# SCAMP3 (Secretory carrier-associated membrane protein 3) in Arabidopsis thaliana [Q9M5P2]

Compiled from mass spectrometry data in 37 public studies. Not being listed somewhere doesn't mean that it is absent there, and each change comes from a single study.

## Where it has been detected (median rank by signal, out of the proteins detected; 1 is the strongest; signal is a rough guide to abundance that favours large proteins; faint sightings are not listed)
seed [no. 1100 of 7800 (1 study)]
shoot [no. 1000 of 5200 (4 studies, 670 to 2700)]
root [no. 1100 of 5700 (6 studies, 350 to 1600)]
cultured cells [no. 1600 of 5100 (2 studies, 1500 to 1700)]
leaf epidermis [no. 1400 of 3700 (1 study)]
seedling [no. 1800 of 5000 (9 studies, middle half 1300 to 2600)]
leaf epidermis (Arabidopsis thaliana with Fusarium graminearum) [no. 1500 of 3600 (1 study)]
dry seed [no. 1400 of 2800 (1 study)]
whole plant [no. 1900 of 4500 (4 studies, 1500 to 2400)]
leaf [no. 1700 of 3100 (3 studies, 1600 to 1700)]
cell suspension culture [no. 2700 of 4800 (1 study)]

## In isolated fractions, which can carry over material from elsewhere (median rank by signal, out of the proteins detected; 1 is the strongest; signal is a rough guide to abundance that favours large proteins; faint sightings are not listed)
seed, polysomes [no. 280 of 5300 (1 study)]
cultured cells, clathrin-coated vesicles [no. 300 of 3400 (1 study)]
seed, monosomes [no. 420 of 6300 (1 study)]
root, plasma membrane [no. 600 of 4800 (1 study)]
leaf, membranes [no. 650 of 2600 (1 study)]

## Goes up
pNHP1 line vs wild type [leaves of 28-day-old Arabidopsis thaliana plants]: 2.5x (n=3)
pNHP2 line vs wild type [leaves of 28-day-old Arabidopsis thaliana plants]: 2.5x (n=3)
snap33-1 mutant vs wild type [12-day-old Arabidopsis thaliana seedlings]: 1.7x (n=3)
nitrogen starvation vs control with nitrogen [Arabidopsis thaliana Col-0 plants]: 1.8x (n=4)
nitrogen starvation vs control with nitrogen, in atg5 knockout [Arabidopsis thaliana plants]: 3.3x (n=4)
nitrogen starvation vs control with nitrogen, in atg7 knockout [Arabidopsis thaliana plants]: 2.2x (n=4)
nitrogen starvation vs control with nitrogen, in atg8 nine-gene mutant [Arabidopsis thaliana plants]: 2.1x (n=4)

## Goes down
gnat7 knockout vs wild type [rosette leaves of 7-week-old Arabidopsis thaliana Col-0 plants grown in short days]: 1.8x (n=4)
24 h white light vs 0 h (etiolated) [whole seedlings of Arabidopsis thaliana Col-0 grown 3 days in the dark]: 1.5x (n=3)
72 h white light vs 0 h (etiolated) [whole seedlings of Arabidopsis thaliana Col-0 grown 3 days in the dark]: 1.8x (n=3)
96 h white light vs 0 h (etiolated) [whole seedlings of Arabidopsis thaliana Col-0 grown 3 days in the dark]: 1.8x (n=3)
150 mM NaCl for 2 days vs untreated, in Col-0 [seedlings of Arabidopsis thaliana Col-0]: 1.9x (n=3)
carbon starvation vs control with carbon, in atg8 nine-gene mutant [Arabidopsis thaliana plants]: 1.9x (n=4)

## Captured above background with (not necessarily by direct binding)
CASP1-TurboID vs cytosolic TurboID [streptavidin pull-downs from roots of Arabidopsis thaliana seedlings fed biotin]: 26x (n=3)
BIN2-YFP-TurboID vs YFP-YFP-TurboID proximity labeling [transgenic Arabidopsis thaliana seedlings expressing TurboID fusions, grown 16 days on 14N or 15N medium]: 2.6x (n=2)
TurboID-YFP-LTI6b pull-down vs no-bait background control, in Col-0 [streptavidin pull-downs from 5-day-old Arabidopsis thaliana whole seedlings]: quantified only in Col-0 LTI6b bait (n=3)
TurboID-YFP-LTI6b pull-down vs no-bait background control, in cesa3je5 [streptavidin pull-downs from 5-day-old Arabidopsis thaliana whole seedlings]: quantified only in je5 LTI6b bait (n=3)
TurboID-YFP-LTI6b pull-down vs untagged rhm1-1 background [streptavidin pull-downs from biotin-treated rhm1-1 mutant seedlings expressing TurboID-YFP-LTI6b vs streptavidin pull-downs from biotin-treated rhm1-1 mutant seedlings without TurboID construct]: quantified only in LTI6b in rhm1-1 (n=3)
TurboID-ROP6 pull-down vs TurboID-YFP alone, both mock-treated [streptavidin pull-downs from 7-day-old Arabidopsis thaliana seedlings expressing TurboID-Venus-ROP6 vs streptavidin pull-downs from 7-day-old Arabidopsis thaliana seedlings expressing TurboID-YFP]: quantified only in ROP6 mock (n=3)